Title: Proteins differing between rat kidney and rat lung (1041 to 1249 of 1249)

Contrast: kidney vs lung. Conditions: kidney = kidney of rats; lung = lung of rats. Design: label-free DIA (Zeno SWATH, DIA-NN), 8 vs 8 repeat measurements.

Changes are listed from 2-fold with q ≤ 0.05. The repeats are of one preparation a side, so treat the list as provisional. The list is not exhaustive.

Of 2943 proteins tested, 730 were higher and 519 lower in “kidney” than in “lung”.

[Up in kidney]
Tsfm [Q9QYU2] — 3.4-fold, 8/8 agree, q=6e-06
Pgm1 [P38652] — 3.4-fold, 8/8 agree, q=2e-18
Yme1l1 [Q925S8] — 3.4-fold, 8/8 agree, q=2e-05
Ciapin1 [Q5XID1] — 3.4-fold, 8/8 agree, q=0.002
Mipep [Q01992] — 3.3-fold, 8/8 agree, q=1e-09
Gpx1 [P04041] — 3.3-fold, 8/8 agree, q=5e-20
Enpp5 [P84039] — 3.3-fold, 8/8 agree, q=2e-10
Akap7 [Q6JP77] — 3.3-fold, 3/3 agree, q=0.0003
Phb1 [P67779] — 3.3-fold, 8/8 agree, q=2e-19
Mrpl2 [Q498T4] — 3.3-fold, 8/8 agree, q=5e-05
Pars2 [Q5M7W7] — 3.3-fold, 8/8 agree, q=0.0001
Gulo [P10867] — 3.2-fold, 8/8 agree, q=5e-15
Bckdk [Q00972] — 3.2-fold, 8/8 agree, q=5e-06
Ggh [Q62867] — 3.2-fold, 8/8 agree, q=5e-06
Ak3 [P29411] — 3.2-fold, 8/8 agree, q=7e-19
Hadhb [Q60587] — 3.2-fold, 8/8 agree, q=5e-21
Mrps26 [Q9EPJ3] — 3.2-fold, 8/8 agree, q=8e-08
Rab34 [Q5U1Y1] — 3.2-fold, 8/8 agree, q=3e-11
Galk2 [Q5XIG6] — 3.2-fold, 8/8 agree, q=2e-14
Mavs [Q66HG9] — 3.2-fold, 8/8 agree, q=2e-08
Pxk [Q4FZZ1] — 3.1-fold, 5/5 agree, q=4e-07
Acsf2 [Q499N5] — 3.1-fold, 8/8 agree, q=9e-17
Phb2 [Q5XIH7] — 3.1-fold, 8/8 agree, q=8e-19
Mat2a [P18298] — 3.1-fold, 8/8 agree, q=1e-18
Mlycd [Q920F5] — 3.1-fold, 8/8 agree, q=6e-11
Sccpdh [Q6AY30] — 3.1-fold, 8/8 agree, q=1e-16
Ghitm [Q5XIA8] — 3.1-fold, 8/8 agree, q=5e-08
Alpl [P08289] — 3.1-fold, 8/8 agree, q=2e-16
Usp10 [Q3KR59] — 3.1-fold, 8/8 agree, q=6e-08
Gphn [Q03555] — 3.1-fold, 8/8 agree, q=4e-14
Cst3 [P14841] — 3.1-fold, 8/8 agree, q=1e-13
Dhcr7 [Q9Z2Z8] — 3-fold, 8/8 agree, q=2e-09
Btd [Q5FVF9] — 3-fold, 8/8 agree, q=1e-11
Minpp1 [O35217] — 3-fold, 7/7 agree, q=0.001
Stx3 [Q08849] — 3-fold, 8/8 agree, q=7e-08
Ptgr2 [Q5BK81] — 3-fold, 8/8 agree, q=2e-13
Cygb [Q921A4] — 3-fold, 8/8 agree, q=1e-14
Atp6v1c2 [Q6AYE4] — 2.9-fold, 8/8 agree, q=5e-07
Bhmt [O09171] — 2.9-fold, 8/8 agree, q=2e-07
Emb [O88775] — 2.9-fold, 8/8 agree, q=3e-09
Renbp [P51607] — 2.9-fold, 8/8 agree, q=3e-11
Ambp [Q64240] — 2.9-fold, 8/8 agree, q=8e-13
Arhgap24 [Q5U2Z7] — 2.9-fold, 8/8 agree, q=7e-10
Sgta [O70593] — 2.9-fold, 8/8 agree, q=3e-12
Hsph1 [Q66HA8] — 2.9-fold, 8/8 agree, q=9e-16
Pycr3 [Q5PQJ6] — 2.9-fold, 8/8 agree, q=4e-11
Ech1 [Q62651] — 2.8-fold, 8/8 agree, q=8e-16
Glmp [Q68FV6] — 2.8-fold, 8/8 agree, q=6e-07
Atad1 [Q505J9] — 2.8-fold, 8/8 agree, q=4e-11
Gstt2 [P30713] — 2.8-fold, 8/8 agree, q=4e-17
Sigirr [Q4V892] — 2.8-fold, 8/8 agree, q=2e-09
Cs [Q8VHF5] — 2.8-fold, 8/8 agree, q=2e-18
Akap1 [O88884] — 2.8-fold, 8/8 agree, q=1e-05
Ica1l [Q6RUG5] — 2.8-fold, 8/8 agree, q=4e-07
Entpd2 [O35795] — 2.8-fold, 8/8 agree, q=4e-05
Gsta6 [Q6AXY0] — 2.8-fold, 8/8 agree, q=2e-09
Bcl2l1 [P53563] — 2.8-fold, 8/8 agree, q=9e-11
Slc12a1 [P55016] — 2.8-fold, 8/8 agree, q=0.003
Slc25a20 [P97521] — 2.8-fold, 8/8 agree, q=1e-15
Pfn2 [Q9EPC6] — 2.8-fold, 8/8 agree, q=8e-12
Ociad1 [Q5XIG4] — 2.7-fold, 8/8 agree, q=1e-10
Eef1a2 [P62632] — 2.7-fold, 4/4 agree, q=0.0003
Cmpk1 [Q4KM73] — 2.7-fold, 8/8 agree, q=3e-18
Slc25a1 [P32089] — 2.7-fold, 8/8 agree, q=1e-13
Txnrd1 [O89049] — 2.7-fold, 8/8 agree, q=1e-16
Vdac2 [P81155] — 2.7-fold, 8/8 agree, q=5e-20
Manba [Q4FZV0] — 2.7-fold, 8/8 agree, q=1e-10
Aldh16a1 [Q3T1L0] — 2.7-fold, 8/8 agree, q=2e-16
Exoc6 [O54923] — 2.7-fold, 8/8 agree, q=8e-07
Mrpl14 [Q7M0E7] — 2.7-fold, 8/8 agree, q=6e-09
Adh1 [P06757] — 2.7-fold, 8/8 agree, q=1e-16
Hint1 [P62959] — 2.7-fold, 8/8 agree, q=2e-18
Mvd [Q62967] — 2.6-fold, 7/7 agree, q=2e-05
Q5M951 – UPF0688 protein C1orf174 homolog — 2.6-fold, 8/8 agree, q=3e-05
Acbd5 [A0FKI7] — 2.6-fold, 8/8 agree, q=1e-05
Tfam [Q91ZW1] — 2.6-fold, 8/8 agree, q=1e-09
Nme2 [P19804] — 2.6-fold, 8/8 agree, q=3e-17
Ndrg3 [Q6AYR2] — 2.6-fold, 8/8 agree, q=2e-09
Mpi [Q68FX1] — 2.6-fold, 8/8 agree, q=3e-11
Thy1 [P01830] — 2.6-fold, 8/8 agree, q=4e-10
Ezr [P31977] — 2.6-fold, 8/8 agree, q=1e-16
Aarsd1 [Q5XI97] — 2.6-fold, 8/8 agree, q=3e-08
Lap3 [Q68FS4] — 2.6-fold, 8/8 agree, q=1e-19
Eps8 [F1M3L7] — 2.6-fold, 8/8 agree, q=4e-10
Npl [Q66H59] — 2.6-fold, 8/8 agree, q=1e-12
Pdp2 [O88484] — 2.5-fold, 8/8 agree, q=3e-06
Abcb1 [P43245] — 2.5-fold, 8/8 agree, q=7e-08
Epb41l1 [Q9WTP0] — 2.5-fold, 8/8 agree, q=1e-11
Klc4 [Q5PQM2] — 2.5-fold, 8/8 agree, q=9e-12
Rtcb [Q6AYT3] — 2.5-fold, 8/8 agree, q=2e-18
Adi1 [Q562C9] — 2.5-fold, 8/8 agree, q=1e-11
Map2 [P15146] — 2.5-fold, 7/7 agree, q=0.0007
Dnaja1 [P63036] — 2.5-fold, 8/8 agree, q=1e-12
Plgrkt [D4ACN8] — 2.5-fold, 8/8 agree, q=2e-10
Dnm1l [O35303] — 2.5-fold, 8/8 agree, q=2e-16
Slc25a46 [Q5EB62] — 2.5-fold, 6/6 agree, q=0.02
Fam136a [B0BN94] — 2.4-fold, 8/8 agree, q=9e-06
Gadd45gip1 [Q5XJW2] — 2.4-fold, 8/8 agree, q=4e-06
Gipc2 [Q498D9] — 2.4-fold, 8/8 agree, q=7e-11
Synpo [Q9Z327] — 2.4-fold, 8/8 agree, q=5e-11
Alad [P06214] — 2.4-fold, 8/8 agree, q=9e-15
Pvalb [P02625] — 2.4-fold, 3/3 agree, q=0.04
Cyb5r2 [Q6AY12] — 2.4-fold, 8/8 agree, q=1e-06
Baiap2 [Q6GMN2] — 2.4-fold, 8/8 agree, q=2e-10
Hmox2 [P23711] — 2.4-fold, 8/8 agree, q=3e-10
Mlec [Q5FVQ4] — 2.4-fold, 8/8 agree, q=1e-11
Ahcyl1 [B5DFN2] — 2.4-fold, 8/8 agree, q=3e-13
Aga [P30919] — 2.3-fold, 8/8 agree, q=9e-14
Aldh5a1 [P51650] — 2.3-fold, 8/8 agree, q=0.0004
Chkb [O54783] — 2.3-fold, 8/8 agree, q=5e-07
Pex6 [P54777] — 2.3-fold, 8/8 agree, q=0.02
Stxbp2 [Q62753] — 2.3-fold, 8/8 agree, q=5e-12
Slc30a1 [Q62720] — 2.3-fold, 8/8 agree, q=5e-10
Cuta [Q6MGD0] — 2.3-fold, 8/8 agree, q=3e-06
Tkt [P50137] — 2.3-fold, 8/8 agree, q=7e-19
Plcl1 [Q62688] — 2.3-fold, 8/8 agree, q=0.003
St13 [P50503] — 2.3-fold, 8/8 agree, q=2e-16
Mrpl24 [Q66H47] — 2.3-fold, 8/8 agree, q=6e-07
Gpi [Q6P6V0] — 2.3-fold, 8/8 agree, q=3e-18
Elmo3 [Q499U2] — 2.3-fold, 8/8 agree, q=2e-05
Ciao1 [Q5M7T1] — 2.3-fold, 8/8 agree, q=3e-08
Ndufaf5 [B2GV71] — 2.3-fold, 8/8 agree, q=0.0003
Ddt [P80254] — 2.3-fold, 8/8 agree, q=1e-16
Siae [P82450] — 2.2-fold, 8/8 agree, q=3e-09
Ide [P35559] — 2.2-fold, 8/8 agree, q=7e-13
Pgam5 [Q562B5] — 2.2-fold, 8/8 agree, q=8e-07
Slc34a1 [Q06496] — 2.2-fold, 8/8 agree, q=9e-12
Emc10 [Q6AYH6] — 2.2-fold, 8/8 agree, q=0.002
Adap2 [Q9JK15] — 2.2-fold, 8/8 agree, q=2e-05
Acsm5 [Q6AYT9] — 2.2-fold, 6/8 agree, q=0.03
Dcakd [Q6AY55] — 2.2-fold, 8/8 agree, q=2e-08
Ecsit [Q5XIC2] — 2.2-fold, 8/8 agree, q=0.003
Vdac3 [Q9R1Z0] — 2.2-fold, 8/8 agree, q=9e-17
Tbrg4 [Q5M9G9] — 2.2-fold, 8/8 agree, q=0.0007
Fdxr [P56522] — 2.2-fold, 8/8 agree, q=7e-07
Bcat2 [O35854] — 2.2-fold, 8/8 agree, q=2e-14
Clip2 [O55156] — 2.2-fold, 8/8 agree, q=9e-05
Mrpl37 [Q6AXT0] — 2.2-fold, 8/8 agree, q=0.03
Fam234a [Q5M7W6] — 2.2-fold, 8/8 agree, q=9e-09
Erlin2 [B5DEH2] — 2.2-fold, 8/8 agree, q=7e-14
Chchd6 [D4A7N1] — 2.2-fold, 8/8 agree, q=0.0007
Mrrf [Q5RKI9] — 2.2-fold, 8/8 agree, q=0.0004
Ahcy [P10760] — 2.2-fold, 8/8 agree, q=2e-18
Igfbp4 [P21744] — 2.2-fold, 8/8 agree, q=0.006
Clic1 [Q6MG61] — 2.2-fold, 8/8 agree, q=8e-16
Fmo5 [Q8K4C0] — 2.2-fold, 8/8 agree, q=0.0003
Nagk [P81799] — 2.2-fold, 8/8 agree, q=3e-11
Psmb6 [P28073] — 2.2-fold, 8/8 agree, q=9e-14
Cyb5a [P00173] — 2.2-fold, 8/8 agree, q=2e-18
Txndc15 [Q5BJT4] — 2.2-fold, 7/7 agree, q=0.0008
Epcam [O55159] — 2.1-fold, 8/8 agree, q=3e-05
Lrrc7 [P70587] — 2.1-fold, 8/8 agree, q=5e-06
Prdx1 [Q63716] — 2.1-fold, 8/8 agree, q=3e-17
Prkra [Q4V8C7] — 2.1-fold, 8/8 agree, q=9e-10
Armc10 [B1WBW4] — 2.1-fold, 8/8 agree, q=0.0003
Abhd6 [Q5XI64] — 2.1-fold, 8/8 agree, q=1e-06
Nucb1 [Q63083] — 2.1-fold, 8/8 agree, q=2e-15
Slc20a1 [Q9JJP0] — 2.1-fold, 4/4 agree, q=0.0008
Aldh2 [P11884] — 2.1-fold, 8/8 agree, q=5e-18
Cotl1 [B0BNA5] — 2.1-fold, 8/8 agree, q=4e-14
Snap23 [O70377] — 2.1-fold, 8/8 agree, q=2e-14
Naga [Q66H12] — 2.1-fold, 8/8 agree, q=2e-08
Mrpl10 [P0C2C4] — 2.1-fold, 8/8 agree, q=2e-05
Emc8 [Q5FVL2] — 2.1-fold, 8/8 agree, q=1e-08
Osbpl1a [Q8K4M9] — 2-fold, 8/8 agree, q=4e-09
Ireb2 [Q62751] — 2-fold, 8/8 agree, q=0.0001
Mat2b [Q5U2R0] — 2-fold, 8/8 agree, q=4e-12
Scp2 [P11915] — 2-fold, 8/8 agree, q=1e-16
Sirt5 [Q68FX9] — 2-fold, 8/8 agree, q=2e-07
Ufm1 [Q5BJP3] — 2-fold, 8/8 agree, q=3e-05
Fis1 [P84817] — 2-fold, 8/8 agree, q=3e-09
Usp2 [Q5U349] — 2-fold, 7/7 agree, q=7e-10
Stx7 [O70257] — 2-fold, 8/8 agree, q=4e-09
Arfgef2 [Q7TSU1] — 2-fold, 8/8 agree, q=1e-09

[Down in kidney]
C9 [Q62930] — 2.1-fold, 8/8 agree, q=1e-14
Rock2 [Q62868] — 2.1-fold, 8/8 agree, q=2e-13
Nckap1 [P55161] — 2.1-fold, 8/8 agree, q=5e-13
M6pr [Q6AY20] — 2.1-fold, 8/8 agree, q=1e-15
Wars1 [Q6P7B0] — 2.1-fold, 8/8 agree, q=3e-16
Myh4 [Q29RW1] — 2.1-fold, 8/8 agree, q=0.0002
Stim1 [P84903] — 2.1-fold, 8/8 agree, q=1e-06
Txnip [Q5M7W1] — 2.1-fold, 3/3 agree, q=0.0003
Shc3 [O70143] — 2.1-fold, 3/3 agree, q=0.0002
Alb [P02770] — 2.1-fold, 8/8 agree, q=1e-15
Hdac1 [Q4QQW4] — 2.1-fold, 8/8 agree, q=3e-10
Prdx6 [O35244] — 2.1-fold, 8/8 agree, q=1e-16
Fdps [P05369] — 2.1-fold, 8/8 agree, q=1e-09
Wbp2 [Q8R478] — 2.1-fold, 7/7 agree, q=8e-06
Plcg2 [P24135] — 2.1-fold, 7/7 agree, q=1e-05
Skap2 [Q920G0] — 2.1-fold, 6/6 agree, q=0.0004
Tpm1 [P04692] — 2.1-fold, 8/8 agree, q=3e-11
Slc12a4 [Q63632] — 2.1-fold, 7/7 agree, q=3e-08
Pygb [P53534] — 2.1-fold, 8/8 agree, q=2e-12
Ero1a [Q8R4A1] — 2.1-fold, 8/8 agree, q=1e-08
Sh3gl1 [O35964] — 2-fold, 8/8 agree, q=8e-10
H1-1 [D4A3K5] — 2-fold, 8/8 agree, q=3e-11
Ptpn6 [P81718] — 2-fold, 8/8 agree, q=4e-13
Cfap97 [Q66H34] — 2-fold, 2/2 agree, q=4e-05
F12 [D3ZTE0] — 2-fold, 7/7 agree, q=1e-06
Lrrfip1 [Q66HF9] — 2-fold, 8/8 agree, q=7e-09
Hdgfl3 [Q923W4] — 2-fold, 8/8 agree, q=2e-10
Sfxn3 [Q9JHY2] — 2-fold, 8/8 agree, q=8e-10
Rbm3 [Q925G0] — 2-fold, 8/8 agree, q=1e-06
Sec61a1 [P61621] — 2-fold, 8/8 agree, q=5e-08
Abhd12 [Q6AYT7] — 2-fold, 8/8 agree, q=2e-06
Kng1 [P08934] — 2-fold, 8/8 agree, q=1e-12
Eml2 [Q6P6T4] — 2-fold, 8/8 agree, q=5e-14
Enoph1 [Q5PPH0] — 2-fold, 8/8 agree, q=6e-07
Cpox [Q3B7D0] — 2-fold, 8/8 agree, q=6e-06